# Proteins of whole adult female Aedes aegypti mosquitoes (controls without hemin) (1 to 225 of 451)

Whole 3–5-day-old adult females of the Rockefeller strain of Aedes aegypti were collected and analysed by label-free mass spectrometry. They served as controls, not exposed to hemin, in a study comparing how larvae and adult females respond to heme, the pro-oxidant molecule released when mosquitoes digest a blood meal. Treated females in the same study received hemin in an artificial sheep plasma meal and were collected 24 hours after feeding.

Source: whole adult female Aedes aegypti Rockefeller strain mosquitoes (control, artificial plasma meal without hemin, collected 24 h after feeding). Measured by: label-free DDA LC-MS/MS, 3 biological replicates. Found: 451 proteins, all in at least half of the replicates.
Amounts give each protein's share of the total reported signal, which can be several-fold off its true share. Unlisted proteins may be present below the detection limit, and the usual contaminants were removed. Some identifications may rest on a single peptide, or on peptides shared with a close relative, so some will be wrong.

110677060 Uncharacterized protein [24%]
5577999 ATP synthase subunit beta [6.7%]
5570331 Uncharacterized protein [4.8%]
5575914 ATP synthase subunit alpha [4.1%]
5573903 Cuticle protein, putative [2.8%]
5578131 Pupal cuticle protein, putative [2.4%]
5570233 Malate dehydrogenase [2.1%]
5569800 cuticle protein 2 [1.9%]
23687983 Uncharacterized protein [1.9%]
23687822 Uncharacterized protein [1.8%]
5566809 myosin heavy chain, muscle [1.7%]
5573031 Uncharacterized protein [1.5%]
5575278 Glutathione transferase [1.3%]
5564878 cytochrome c-2 [1.1%]
110678229 Histone H4 [1.1%]
5568078 ATP synthase subunit [1.1%]
5577369 Isocitrate dehydrogenase [1%]
5569002 Stretchin-mlck [0.89%]
5573968 ATP synthase subunit O, mitochondrial [0.88%]
5580315 Aconitate hydratase, mitochondrial [0.81%]
5567310 methenyltetrahydrofolate synthase domain-containing protein [0.8%]
5564798 ATP synthase subunit d, mitochondrial [0.78%]
5566092 Cytochrome c oxidase subunit 4 [0.76%]
5570205 Fumarate hydratase [0.69%]
5568364 Uncharacterized protein [0.69%]
23687516 Elongation factor 1-alpha [0.65%]
5571664 2-phospho-D-glycerate hydro-lyase [0.62%]
110677062 Putative cuticle protein [0.6%]
5565839 60S acidic ribosomal protein P1 [0.57%]
5574977 ATP synthase delta chain, mitochondrial [0.55%]
110677733 Cuticle protein [0.53%]
5565629 Pyruvate kinase [0.52%]
5565701 Cytochrome c oxidase polypeptide Va [0.47%]
5569074 NADH dehydrogenase [ubiquinone] iron-sulfur protein 6, mitochondrial [0.47%]
5568521 Dihydrolipoyl dehydrogenase [0.47%]
5568132 EF-hand domain-containing protein [0.46%]
5566485 Multifunctional fusion protein [0.46%]
5575790 Sodium/potassium-transporting ATPase subunit alpha [0.45%]
5576501 NADH-ubiquinone oxidoreductase 75 kDa subunit, mitochondrial [0.43%]
5573830 Mitochondrial ATP synthase F chain [0.41%]
5573904 Cuticle protein [0.39%]
5572681 apolipophorins [0.37%]
Q177W2 [0.35%]
AaeL_AAEL008697 AAEL008697-PA [0.33%]
5580166 Triosephosphate isomerase [0.3%]
5568430 Succinate--CoA ligase [0.28%]
A0A1S4FPS6 Pupal cuticle protein 78E, putative [0.28%]
A0A0P6IYG4 ADP/ATP translocase [0.27%]
5577601 Uncharacterized protein [0.26%]
5571151 Uncharacterized protein [0.25%]
5571735 cytochrome c oxidase subunit 6C-2 [0.25%]
5574899 Uncharacterized protein [0.24%]
5580036 NADH dehydrogenase [ubiquinone] 1 beta subcomplex subunit 9 [0.24%]
5572075 Secreted protein [0.23%]
5573974 60S acidic ribosomal protein P0 [0.23%]
5572644 voltage-dependent anion-selective channel-like [0.23%]
5575718 V-type proton ATPase subunit E [0.23%]
5571150 ATP synthase subunit gamma [0.22%]
AaeL_AAEL000068 40S ribosomal protein S25 [0.22%]
5574844 60S ribosomal protein L14 [0.21%]
110681315 Superoxide dismutase [0.2%]
5575986 Dihydrolipoyllysine-residue succinyltransferase component of 2-oxoglutarate dehydrogenase complex, mitochondrial [0.2%]
5569989 TrkB protein, putative [0.19%]
5579187 Glycerol-3-phosphate dehydrogenase [0.19%]
5578532 Electron transfer flavoprotein subunit alpha [0.19%]
5574294 Uncharacterized protein [0.18%]
5572962 Uncharacterized protein [0.18%]
5576170 Nucleoside diphosphate kinase [0.18%]
5565441 Protein disulfide-isomerase [0.18%]
GDH Glutamate dehydrogenase (NAD(P)(+)) [0.18%]
myo-sex Myosin heavy chain [0.18%]
5565541 NADH dehydrogenase, putative [0.18%]
5572090 40S ribosomal protein S7 [0.17%]
5565266 RRM domain-containing protein [0.17%]
5564584 Pyruvate dehydrogenase E1 component subunit beta [0.17%]
23687920 cuticle protein 12.5 [0.17%]
5578538 NADH dehydrogenase [ubiquinone] iron-sulfur protein 4, mitochondrial [0.16%]
5564443 Uncharacterized protein [0.16%]
5566079 Small ubiquitin-related modifier [0.16%]
5568828 NADH dehydrogenase [ubiquinone] 1 alpha subcomplex subunit 12 [0.15%]
5569333 short/branched chain specific acyl-CoA dehydrogenase, mitochondrial [0.15%]
110674860 Uncharacterized protein [0.15%]
5568331 SHSP domain-containing protein [0.15%]
5576353 cytochrome c oxidase subunit NDUFA4 [0.15%]
5579795 Actin depolymerizing factor [0.15%]
5572985 obscurin [0.15%]
5569529 60S ribosomal protein L9 [0.14%]
5571183 Cytochrome c oxidase subunit [0.14%]
5567329 probable fatty acid-binding protein [0.14%]
5568131 Troponin C [0.14%]
5575105 40S ribosomal protein S15 [0.14%]
5571429 Complex I-B17 [0.14%]
5578167 obscurin [0.14%]
110673999 Synapse-associated protein [0.14%]
5565204 Uncharacterized protein [0.13%]
110678734 Heat shock cognate 70 [0.13%]
5566608 Uncharacterized protein [0.13%]
5569738 Cytochrome b-c1 complex subunit 7 [0.13%]
5573976 Isopropylmalate dehydrogenase-like domain-containing protein [0.13%]
5564226 40S ribosomal protein S17 [0.13%]
5571814 Uncharacterized protein [0.13%]
5577568 Peptidyl-prolyl cis-trans isomerase [0.12%]
5575492 cytochrome c1, heme protein, mitochondrial [0.12%]
5572911 Pupal cuticle protein, putative [0.12%]
5573238 Succinate dehydrogenase [ubiquinone] iron-sulfur subunit, mitochondrial [0.12%]
110678469 Putative ubiquinone oxidoreductase ndufs8/23 kDa subunit [0.12%]
5578510 Trypsin 5G1 Precursor [0.11%]
5566654 NADH dehydrogenase [ubiquinone] flavoprotein 2, mitochondrial [0.11%]
5573987 Thioredoxin domain-containing protein [0.11%]
5575242 nascent polypeptide-associated complex subunit alpha [0.11%]
5573217 40S ribosomal protein S12 [0.11%]
110676231 Uncharacterized protein [0.11%]
5571450 Complex I-SGDH [0.11%]
5573170 Protein serine/threonine kinase, putative [0.11%]
5578129 Uncharacterized protein [0.11%]
5578900 3-hydroxyisobutyrate dehydrogenase [0.1%]
5572923 Enoyl-CoA hydratase [0.1%]
5571053 Serine-type enodpeptidase [0.1%]
5568680 Tropomodulin [0.1%]
5565156 Uncharacterized protein [0.097%]
5576223 Complex I-B15 [0.095%]
5566335 titin homolog isoform X7 [0.092%]
5578729 Diazepam binding inhibitor, putative [0.091%]
5577947 Proline dehydrogenase [0.091%]
5566099 Spectrin [0.09%]
5576082 proliferation-associated protein 2G4 [0.089%]
5564469 probable medium-chain specific acyl-CoA dehydrogenase, mitochondrial [0.089%]
5572583 PDZ domain-containing protein [0.088%]
5574348 AAEL002350-PA [0.087%]
110677732 larval cuticle protein A3A [0.086%]
110675493 60S ribosomal protein L28 [0.084%]
5571763 GTP-binding nuclear protein [0.083%]
23687682 Uncharacterized protein [0.083%]
5574161 Paramyosin, long form [0.08%]
5568426 Delta-1-pyrroline-5-carboxylate synthase [0.079%]
5575238 Heat shock protein 83 [0.078%]
5567793 Complex I-B14 [0.076%]
110678056 Aldehyde dehydrogenase (NAD(+)) [0.075%]
5577610 Uncharacterized protein [0.074%]
5577717 Lethal(2)essential for life protein, l2efl [0.074%]
5569497 NADH dehydrogenase [ubiquinone] flavoprotein 1, mitochondrial [0.073%]
5566353 D-3-phosphoglycerate dehydrogenase [0.073%]
5578147 thioredoxin-dependent peroxiredoxin [0.07%]
5576518 Phosphoserine aminotransferase [0.07%]
5573022 trypsin [0.069%]
5565612 GILT-like protein 1 isoform X1 [0.068%]
5573132 chitinase-like protein Idgf4 [0.067%]
5569582 60S ribosomal protein L22 [0.066%]
5578882 Uncharacterized protein [0.065%]
5565544 ADP/ATP translocase [0.064%]
5567848 60S ribosomal protein L8 [0.063%]
5567414 C-1-tetrahydrofolate synthase, cytoplasmic [0.062%]
23687713 larval/pupal cuticle protein H1C [0.062%]
5571907 NADH dehydrogenase [ubiquinone] 1 alpha subcomplex subunit 9, mitochondrial [0.06%]
5578244 Microvilli membrane protein [0.06%]
5563951 Flotillin-2 [0.06%]
5571293 Glycerol-3-phosphate dehydrogenase [0.058%]
5576054 Prohibitin [0.057%]
5568365 Malic enzyme [0.057%]
5572365 40S ribosomal protein S18 [0.057%]
5573827 40S ribosomal protein S19 [0.057%]
5574978 Serine hydroxymethyltransferase [0.057%]
5570276 Citrate hydro-lyase [0.055%]
5577499 Inorganic diphosphatase [0.055%]
5564509 ATP-citrate synthase [0.055%]
110676232 40S ribosomal protein S4 [0.055%]
110677096 Uncharacterized protein [0.055%]
5573587 Uncharacterized protein [0.054%]
5570509 Protein disulfide-isomerase [0.054%]
5568633 peroxisomal multifunctional enzyme type 2 isoform X1 [0.054%]
5578506 Peptidase S1 domain-containing protein [0.054%]
5574746 Complex I-49kD [0.053%]
5574853 flexible cuticle protein 12 [0.052%]
5578926 Acetyl-CoA deacylase [0.052%]
5571564 40S ribosomal protein S15/S22 [0.052%]
5566110 Uncharacterized protein [0.052%]
5577026 NADH dehydrogenase [ubiquinone] 1 alpha subcomplex subunit 10, mitochondrial [0.052%]
A0A0P6IVE5 Putative retrotransposon-like protein 1 [0.051%]
5566824 PDZ and LIM domain protein Zasp [0.05%]
5568202 Acetyl-coa acetyltransferase, mitochondrial (acetoacetyl-coa thiolase) [0.05%]
5574458 Uncharacterized protein [0.05%]
5572725 60S ribosomal protein L4 [0.049%]
5568940 Farnesoic acid O-methyl transferase domain-containing protein [0.048%]
5570139 40S ribosomal protein S8 [0.048%]
5573731 Heat shock protein 83 [0.048%]
23687432 fibrous sheath CABYR-binding protein isoform X1 [0.047%]
5572284 40S ribosomal protein S9 [0.047%]
5572968 40S ribosomal protein S2 [0.046%]
Q16JE9 Profilin [0.046%]
5577893 Catalase [0.046%]
5566973 Diadenosine tetraphosphate synthetase [0.046%]
5567821 NADH dehydrogenase [ubiquinone] 1 beta subcomplex subunit 8, mitochondrial [0.045%]
5578132 Uncharacterized protein [0.044%]
5565921 Alpha-1,4 glucan phosphorylase [0.043%]
5567575 N-myc downstream regulated [0.043%]
5569531 60S ribosomal protein L21 [0.043%]
5564161 Stress-induced-phosphoprotein 1 [0.042%]
AaeL_AAEL011587 60S ribosomal protein L27 [0.041%]
5573990 NADH dehydrogenase [ubiquinone] iron-sulfur protein 3, mitochondrial [0.041%]
5579417 Transferrin [0.041%]
5571500 Proteasome activator subunit REG [0.041%]
110676045 40S ribosomal protein S27 [0.039%]
5569740 Moesin/ezrin/radixin homolog 1 [0.039%]
5572840 T-complex protein 1 subunit gamma [0.038%]
5567877 Apyrase [0.038%]
23687573 Cysteine proteinase [0.038%]
5574783 high mobility group protein D [0.037%]
5573545 Vesicle-fusing ATPase [0.037%]
5569903 Uncharacterized protein [0.037%]
5568292 Oxoglutarate dehydrogenase (succinyl-transferring) [0.037%]
AaeL_AAEL008454 Isochorismatase domain-containing protein 1 [0.037%]
5572925 Isocitrate dehydrogenase [0.037%]
5573778 Staphylococcal nuclease domain-containing protein [0.037%]
110676462 SAP domain-containing protein [0.037%]
5578864 Putative translation initiation inhibitor UK114/IBM1 [0.037%]
5564118 1,5-anhydro-D-fructose reductase [0.036%]
CPB1 Carboxypeptidase B1 [0.036%]
5566959 60S ribosomal protein L7a [0.036%]
5567446 Gelsolin precursor [0.035%]
5567491 probable elongation factor 1-beta [0.035%]
5568246 Guanine nucleotide-binding protein subunit gamma [0.034%]
5575668 Acetyl-CoA C-myristoyltransferase [0.034%]
5570020 Complex III subunit 9 [0.034%]
5576001 RRM domain-containing protein [0.034%]
5568139 Uncharacterized protein [0.033%]

The most abundant rows include mitochondrial energy enzymes: ATP synthase subunits, malate, isocitrate and dihydrolipoyl dehydrogenases, aconitase, fumarate hydratase and cytochrome c oxidase subunits. Muscle myosin heavy chain and stretchin-MLCK also appear. Both patterns fit the large flight-muscle mass of an adult mosquito. A whole-body sample also contains the gut and its contents, and proteins from any meal are not detected because only mosquito sequences were searched.